## Mus musculus Tufm, Elongation factor Tu, mitochondrial (entries 1 to 282 of 565)

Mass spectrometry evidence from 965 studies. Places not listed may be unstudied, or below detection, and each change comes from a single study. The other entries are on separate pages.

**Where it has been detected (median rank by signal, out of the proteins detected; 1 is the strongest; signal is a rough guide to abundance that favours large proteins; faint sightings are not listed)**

* kidney tubules [#52 of 6100 (2 studies, 49 to 54)]
* Y1 cells [#48 of 3400 (1 study)]
* colon epithelium (Mus musculus with Citrobacter rodentium) [#66 of 6300 (1 study)]
* cecal contents (microbial community with Mus musculus) [#37 of 1800 (1 study)]
* KP-1 cells [#73 of 3600 (1 study)]
* diaphragm [#97 of 6100 (1 study)]
* gastric epithelial cells [#84 of 4400 (1 study)]
* colon epithelial cells [#94 of 4700 (5 studies, 69 to 540)]
* left atrium [#100 of 5300 (2 studies, 95 to 110)]
* colon contents [#8 of 32 (1 study)]
* left ventricle [#97 of 4600 (7 studies, 46 to 150)]
* right atrium [#110 of 5500 (2 studies, 89 to 120)]
* right ventricle [#100 of 4800 (4 studies, 86 to 140)]
* small intestine epithelium [#96 of 4200 (2 studies, 93 to 98)]
* intestinal epithelial cells [#130 of 7300 (1 study)]
* B cells [#130 of 6000 (3 studies, 78 to 630)]
* reprogrammed hepatocytes [#110 of 3800 (1 study)]
* spleen B cells [#140 of 5900 (2 studies, 130 to 150)]
* ventral tegmental area [#110 of 3200 (1 study)]
* intestinal organoids [#130 of 4600 (3 studies, 72 to 180)]
* small intestine [#140 of 5200 (3 studies, 79 to 400)]
* cultured hippocampal neurons [#130 of 4400 (1 study)]
* heart left ventricle [#98 of 2500 (8 studies, middle half 86 to 110)]
* Purkinje cells [#100 of 2600 (1 study)]
* brown adipose tissue [#130 of 3800 (12 studies, middle half 99 to 150)]
* colon absorptive progenitor cells [#84 of 1600 (1 study)]
* kidney [#140 of 4600 (28 studies, middle half 100 to 200)]
* proximal colon [#160 of 5900 (1 study)]
* spermatogonia [#160 of 5900 (2 studies, 160 to 170)]
* large intestine [#180 of 7300 (1 study)]
* heart [#130 of 3300 (39 studies, middle half 110 to 180)]
* heart infarct border zone [#120 of 2900 (1 study)]
* cecum [#140 of 4200 (1 study)]
* B16-F10 cells [#200 of 7400 (1 study)]
* osteoclasts [#140 of 3400 (1 study)]
* prefrontal cortex [#180 of 5600 (4 studies, 140 to 260)]
* distal colon [#190 of 6000 (1 study)]
* kidney medullary cells [#160 of 4200 (1 study)]
* cardiomyocytes [#97 of 1600 (4 studies, 60 to 220)]
* muscle [#140 of 3500 (3 studies, 140 to 180)]
* KPK cells [#150 of 3700 (1 study)]
* spermatocytes [#210 of 7000 (1 study)]
* colon crypt stem cells [#100 of 1600 (1 study)]
* E0771 cells [#190 of 6000 (1 study)]
* muscle-tendon junction [#150 of 3400 (1 study)]
* blood progenitor cells [#240 of 8300 (1 study)]
* midbrain [#190 of 5100 (1 study)]
* NSC-34 cells [#220 of 6300 (1 study)]
* primary neurons [#200 of 5000 (2 studies, 140 to 260)]
* spinal cord neural stem cells [#210 of 5400 (1 study)]
* type II pneumocytes [#110 of 1600 (1 study)]
* colon enterocytes [#110 of 1500 (1 study)]
* activated B cells [#250 of 7800 (2 studies, 200 to 290)]
* primary myoblasts [#200 of 5000 (2 studies, 92 to 310)]
* submandibular gland [#180 of 3900 (1 study)]
* Th17 cells [#190 of 4600 (2 studies, 130 to 260)]
* bEnd.3 cells [#210 of 5300 (2 studies, 210 to 220)]
* colon (Mus musculus with Citrobacter rodentium) [#200 of 4700 (1 study)]
* fibroblasts [#240 of 6400 (2 studies, 230 to 250)]
* AML12 cells [#190 of 4100 (3 studies, 160 to 280)]
* glomerulus [#200 of 4200 (5 studies, 100 to 700)]
* naive CD8+ T cells [#210 of 4700 (2 studies, 160 to 250)]
* N9 microglia [#240 of 6300 (1 study)]
* astrocytes [#260 of 6800 (2 studies, 180 to 340)]
* frontal cortex [#210 of 4200 (3 studies, 89 to 280)]
* kidney cortex [#130 of 1800 (1 study)]
* hippocampal neurons [#270 of 7300 (2 studies, 250 to 290)]
* striatum [#220 of 4700 (11 studies, middle half 200 to 260)]
* gonadal adipose tissue [#260 of 6400 (1 study)]
* posterior presomitic mesoderm [#280 of 7400 (1 study)]
* cortico-hippocampal neurons [#200 of 3800 (1 study)]
* sublingual gland [#200 of 3900 (1 study)]
* cortical neurons [#230 of 4900 (9 studies, middle half 200 to 300)]
* extensor digitorum longus muscle [#190 of 3400 (2 studies, 140 to 250)]
* IMG microglial cells [#290 of 7700 (2 studies, 240 to 350)]
* spinal cord stem cell cultures [#230 of 4900 (1 study)]
* saliva [#180 of 2700 (1 study)]
* olfactory bulb [#200 of 3600 (3 studies, 120 to 230)]
* somites [#290 of 7500 (1 study)]
* kidney (Mus musculus with Mouse kidney parvovirus) [#160 of 2100 (1 study)]
* anterior presomitic mesoderm [#300 of 7500 (1 study)]
* thymus [#310 of 7800 (3 studies, 180 to 340)]
* forebrain [#240 of 4700 (2 studies, 180 to 300)]
* bone marrow pro/pre-B cells [#230 of 4200 (1 study)]
* brain [#230 of 4200 (46 studies, middle half 190 to 280)]
* lymph node fibroblastic reticular cells [#190 of 2800 (1 study)]
* glomeruli [#350 of 9700 (1 study)]
* LLC cells [#260 of 5500 (1 study)]
* ML-1 cells [#300 of 7000 (1 study)]
* activated splenocytes [#260 of 5000 (1 study)]
* cerebral cortex [#240 of 4400 (16 studies, middle half 210 to 370)]
* pulmonary artery smooth muscle cells [#170 of 2200 (1 study)]
* thalamus [#260 of 5200 (2 studies, 250 to 280)]
* hepatocytes [#220 of 3600 (6 studies, 88 to 500)]
* hematopoietic progenitor cells [#300 of 6600 (1 study)]
* mixed forebrain culture [#220 of 3300 (1 study)]
* mesangial cells [#220 of 3500 (1 study)]
* gastruloids [#270 of 5000 (1 study)]
* immortalized macrophages [#220 of 3400 (2 studies, 200 to 240)]
* T cells [#270 of 5100 (4 studies, 130 to 740)]
* gonadal white adipocytes [#330 of 7600 (1 study)]
* LM3 cells [#290 of 5800 (1 study)]
* naive CD4+ T cells [#230 of 3500 (4 studies, 180 to 440)]
* skeletal muscle [#210 of 3000 (18 studies, middle half 160 to 260)]
* dorsal root ganglion [#340 of 7900 (3 studies, 320 to 520)]
* cerebellum [#230 of 3600 (11 studies, middle half 200 to 270)]
* mIMCD-3 cells [#280 of 5100 (2 studies, 210 to 340)]
* hippocampus [#250 of 4100 (49 studies, middle half 220 to 330)]
* embryo head [#340 of 7400 (1 study)]
* bone marrow inflammatory monocytes [#330 of 6700 (1 study)]
* CD4+ T cells [#310 of 6100 (9 studies, middle half 230 to 620)]
* soleus muscle [#240 of 3500 (8 studies, middle half 220 to 270)]
* RIL-175 cells [#180 of 1900 (1 study)]
* EpH4 cells [#170 of 1800 (1 study)]
* lung tumor [#290 of 5000 (2 studies, 250 to 320)]
* motor cortex [#180 of 2100 (1 study)]
* hepatoma cells [#380 of 8600 (1 study)]
* neural stem cells [#250 of 3600 (4 studies, 120 to 760)]
* lymph node T cells [#350 of 7000 (1 study)]
* ovary [#350 of 6900 (2 studies, 260 to 430)]
* liver [#270 of 4300 (98 studies, middle half 200 to 400)]
* spleen T cells [#240 of 3300 (1 study)]
* spinal cord [#240 of 3300 (6 studies, 140 to 430)]
* immortalized bone marrow-derived macrophages [#280 of 4400 (5 studies, 180 to 420)]
* small cell lung cancer cells [#320 of 5700 (1 study)]
* NCU10K cells [#260 of 3600 (1 study)]
* cardiac outflow tract [#340 of 6200 (1 study)]
* marginal zone B cells [#300 of 4900 (1 study)]
* stomach [#380 of 7700 (3 studies, 160 to 520)]
* pancreatic islets [#320 of 5500 (7 studies, 250 to 530)]
* blastocyst [#280 of 4200 (5 studies, 190 to 390)]
* splenic marginal zone B cells [#300 of 4900 (1 study)]
* colon secretory progenitor cells [#150 of 1100 (1 study)]
* adipose tissue [#350 of 6500 (1 study)]
* glomerular endothelial cells [#280 of 4000 (1 study)]
* peritoneal exudate cells [#300 of 4700 (1 study)]
* preosteoclasts [#330 of 5600 (1 study)]
* RAW264.7 cells [#310 of 4900 (5 studies, 120 to 540)]
* jejunum [#300 of 4500 (4 studies, 210 to 840)]
* kidney glomerulus [#420 of 8800 (1 study)]
* embryonic cerebral cortex [#360 of 6200 (2 studies, 330 to 390)]
* head [#350 of 5800 (1 study)]
* liver-recruited macrophages [#310 of 4600 (1 study)]
* spleen [#370 of 6600 (11 studies, middle half 180 to 430)]
* visceral adipose tissue [#360 of 6300 (2 studies, 270 to 460)]
* CGR8 cells [#360 of 6000 (1 study)]
* cortical neurons (Mus musculus with West Nile virus) [#320 of 4800 (1 study)]
* inhibitory forebrain neurons [#280 of 3800 (1 study)]
* podocytes [#340 of 5500 (2 studies, 290 to 400)]
* CD8+ T cells [#380 of 6500 (15 studies, middle half 210 to 480)]
* B16 cells [#350 of 5600 (1 study)]
* forebrain excitatory neurons [#320 of 4700 (1 study)]
* neuroblastoma tumor [#430 of 8200 (2 studies, 420 to 440)]
* colon [#270 of 3300 (12 studies, middle half 200 to 320)]
* Pfa1 cells [#300 of 4100 (1 study)]
* mini-oocytes [#370 of 6000 (1 study)]
* C2C12 cells [#370 of 6100 (2 studies, 280 to 470)]
* cancer-associated fibroblasts [#360 of 5500 (1 study)]
* primary hepatocytes [#340 of 4900 (2 studies, 330 to 350)]
* hypothalamus [#300 of 3900 (9 studies, middle half 200 to 320)]
* iKras PDAC cells [#350 of 5100 (1 study)]
* MEF cells [#350 of 5100 (1 study)]
* neural retina [#390 of 6200 (2 studies, 170 to 600)]
* embryonic stem cells [#350 of 4900 (26 studies, middle half 270 to 410)]
* brain endothelial cells [#300 of 3700 (6 studies, 190 to 660)]
* round spermatids [#390 of 6100 (2 studies, 330 to 450)]
* circle of Willis [#320 of 4000 (1 study)]
* colon tuft cells [#140 of 830 (1 study)]
* lung tumor-derived cells [#220 of 1800 (1 study)]
* feces (microbial community with Mus musculus) [#89 of 310 (1 study)]
* gastrocnemius muscle [#270 of 2700 (7 studies, 210 to 410)]
* fetal liver HSPCs [#320 of 3800 (1 study)]
* natural killer cells [#350 of 4600 (2 studies, 230 to 480)]
* embryo [#380 of 5400 (2 studies, 370 to 400)]
* back skin [#320 of 3600 (1 study)]
* abscess interface (Mus musculus with Staphylococcus aureus) [#250 of 2200 (1 study)]
* quadriceps muscle [#290 of 3100 (3 studies, 210 to 720)]
* peritoneal macrophages [#430 of 6800 (1 study)]
* Neuro-2a cells [#380 of 5200 (4 studies, 280 to 450)]
* lung adenocarcinoma cells [#400 of 5500 (1 study)]
* NIH-3T3 cells [#340 of 4100 (10 studies, middle half 280 to 440)]
* tail tendon [#260 of 2300 (1 study)]
* subcutaneous adipose tissue [#430 of 6200 (2 studies, 370 to 490)]
* MutuDC cells [#440 of 6400 (1 study)]
* intestinal crypts [#330 of 3800 (2 studies, 320 to 350)]
* Hoxb8 progenitor cells [#380 of 4800 (1 study)]
* subcutaneous white adipose tissue [#430 of 6100 (3 studies, 290 to 610)]
* splenic red pulp macrophages [#440 of 6400 (1 study)]
* BV-2 cells [#430 of 6000 (5 studies, 320 to 560)]
* BMA3.1A7 cells [#410 of 5500 (1 study)]
* preCFU-E bone marrow progenitors [#370 of 4400 (1 study)]
* alveolar type 2 cells [#340 of 3700 (1 study)]
* corpus callosum [#400 of 5100 (2 studies, 280 to 520)]
* pancreatic beta cells [#290 of 2700 (2 studies, 130 to 450)]
* bone marrow monocytes [#360 of 4100 (1 study)]
* activated CD4+ T cells [#380 of 4600 (2 studies, 310 to 460)]
* liver sinusoidal endothelial cells [#460 of 6500 (1 study)]
* J774A.1 cells [#320 of 3200 (2 studies, 280 to 360)]
* nucleus accumbens [#230 of 1700 (4 studies, 160 to 500)]
* peritoneal mast cells [#400 of 4700 (1 study)]
* alveolar macrophages [#370 of 4000 (1 study)]
* forearm bone [#460 of 6400 (1 study)]
* intestinal villus [#190 of 1000 (1 study)]
* blood basophils [#360 of 3700 (1 study)]
* flexor digitorum brevis muscle [#240 of 1700 (1 study)]
* Hoxb8-FL cells [#300 of 2600 (1 study)]
* medial prefrontal cortex [#290 of 2400 (1 study)]
* lineage-negative bone marrow cells [#380 of 4000 (1 study)]
* trachea [#210 of 1300 (1 study)]
* splenic CD4+ T cells [#250 of 1700 (1 study)]
* ileum [#240 of 1600 (3 studies, 190 to 320)]
* paw skin [#500 of 6900 (2 studies, 430 to 580)]
* AML cells [#450 of 5600 (1 study)]
* Th2 cells [#510 of 7200 (2 studies, 440 to 580)]
* colonic mucus [#240 of 1500 (1 study)]
* spinal cord macrophages [#550 of 8400 (1 study)]
* kidney abscess (Mus musculus with Staphylococcus aureus) [#280 of 2100 (1 study)]
* Hoxb8-derived macrophages [#440 of 5100 (2 studies, 340 to 530)]
* retinal progenitor cells [#420 of 4700 (1 study)]
* GT1-7 cells [#380 of 3700 (1 study)]
* pelvis [#480 of 6100 (1 study)]
* hematopoietic stem cells [#240 of 1500 (3 studies, 200 to 260)]
* bone marrow-derived dendritic cells (Mus musculus with Murine coronavirus) [#310 of 2600 (1 study)]
* triceps brachii muscle [#280 of 2000 (1 study)]
* thoracic aorta [#410 of 4400 (2 studies, 240 to 580)]
* cytotoxic T cells [#510 of 6600 (5 studies, 420 to 650)]
* germinal vesicle oocytes [#380 of 3800 (2 studies, 360 to 410)]
* muscle satellite cells [#330 of 2700 (1 study)]
* cortical astrocytes [#390 of 3900 (2 studies, 330 to 460)]
* Ba/F3 cells [#440 of 4900 (3 studies, 380 to 510)]
* microglia [#480 of 5600 (10 studies, middle half 440 to 550)]
* aorta [#380 of 3600 (5 studies, 300 to 920)]
* epididymal white adipose tissue [#450 of 4800 (5 studies, 230 to 590)]
* embryonic fibroblasts [#450 of 4800 (26 studies, middle half 370 to 580)]
* Paneth cells [#440 of 4600 (1 study)]
* pancreatic cancer cells [#540 of 7100 (1 study)]
* hepatocellular carcinoma tumor [#220 of 1100 (1 study)]
* tenocytes [#510 of 6200 (1 study)]
* cortex [#330 of 2500 (5 studies, 76 to 990)]
* pancreatic cancer organoids [#470 of 5100 (1 study)]
* pancreas [#460 of 4800 (4 studies, 300 to 500)]
* skeletal muscle fibers [#250 of 1500 (3 studies, 210 to 470)]
* induced regulatory T cells [#410 of 3800 (1 study)]
* sciatic nerve [#530 of 6400 (5 studies, 430 to 690)]
* dorsal root ganglion macrophages [#290 of 1900 (1 study)]
* pluripotent stem cells [#560 of 7000 (1 study)]
* pericytes [#470 of 5000 (1 study)]
* tibialis anterior muscle [#290 of 1900 (4 studies, 170 to 320)]
* activated T cells [#320 of 2300 (1 study)]
* Paneth cells (Mus musculus with Salmonella enterica) [#460 of 4600 (1 study)]
* preMegE bone marrow progenitors [#440 of 4200 (1 study)]
* tendon [#370 of 3000 (2 studies, 160 to 570)]
* retina [#370 of 3100 (15 studies, middle half 280 to 430)]
* rectus femoris muscle [#350 of 2700 (1 study)]
* pancreatic epithelial cells [#500 of 5400 (1 study)]
* Hepa 1-6 cells [#530 of 6100 (2 studies, 390 to 680)]
* calvaria [#460 of 4600 (1 study)]
* medial forebrain bundle [#260 of 1500 (1 study)]
* neural progenitor cells [#440 of 4000 (2 studies, 390 to 490)]
* bone marrow-derived dendritic cells [#370 of 2900 (2 studies, 250 to 500)]
* morula [#340 of 2400 (4 studies, 290 to 490)]
* Renca cells [#210 of 920 (1 study)]
* bone marrow [#470 of 4400 (4 studies, 170 to 830)]
* pre-B cells [#390 of 3000 (2 studies, 320 to 460)]
* hippocampal CA pyramidal cell layer [#440 of 3800 (1 study)]
* cortical thymic epithelial cells [#390 of 2900 (1 study)]
* oocytes and preimplantation embryos [#380 of 2600 (1 study)]
* cultured microglia [#620 of 7000 (1 study)]
* ventral mesencephalon [#290 of 1500 (1 study)]
* bone marrow-derived macrophages [#450 of 3600 (13 studies, middle half 330 to 480)]
* brainstem [#430 of 3300 (1 study)]
* TtT/GF cells [#330 of 2000 (1 study)]
* late 2-cell embryo [#540 of 5200 (2 studies)]
* testis [#540 of 5200 (9 studies, middle half 360 to 550)]
* lung [#540 of 5000 (22 studies, middle half 410 to 760)]
* lung fibroblasts [#640 of 7100 (1 study)]
* macrophages [#570 of 5500 (2 studies, 400 to 730)]
* cardiac endothelial cells [#360 of 2100 (1 study)]
* 8-cell embryo [#340 of 1900 (4 studies, 290 to 500)]
* aortic root [#380 of 2400 (1 study)]
* skin fibroblasts [#580 of 5400 (1 study)]
* neocortex [#570 of 5100 (1 study)]